Title: ugp2a, UTP--glucose-1-phosphate uridylyltransferase in Danio rerio

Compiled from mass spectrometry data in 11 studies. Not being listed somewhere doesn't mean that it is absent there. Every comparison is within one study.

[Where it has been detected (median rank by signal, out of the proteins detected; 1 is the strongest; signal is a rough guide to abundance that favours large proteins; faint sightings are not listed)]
liver | rank 110 of 3000 (2 studies, 98 to 120)
ventricle | rank 250 of 5000 (1 study)
atrium | rank 330 of 5300 (1 study)
heart | rank 330 of 1200 (1 study)
larval trunk | rank 810 of 5700 (1 study)
heart ventricle | rank 230 of 440 (1 study)
heart atrium | rank 490 of 830 (1 study)
embryo | rank 3300 of 7700 (1 study)
sperm | rank 3100 of 4700 (1 study)
PAC2 cells | rank 3600 of 6400 (1 study)

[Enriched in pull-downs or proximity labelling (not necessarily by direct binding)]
AHA-labeled (4 mM, 48 h) vs unlabeled control [BONCAT (DBCO-agarose click) pull-downs from whole zebrafish larvae]: 6.6× (n=3)
AHA-labeled (12 h, day) vs unlabeled control [BONCAT (DBCO-agarose click) pull-downs from whole zebrafish larvae]: quantified only in AHA day (n=3)
AHA-labeled (12 h, night) vs unlabeled control [BONCAT (DBCO-agarose click) pull-downs from whole zebrafish larvae]: quantified only in AHA night (n=3)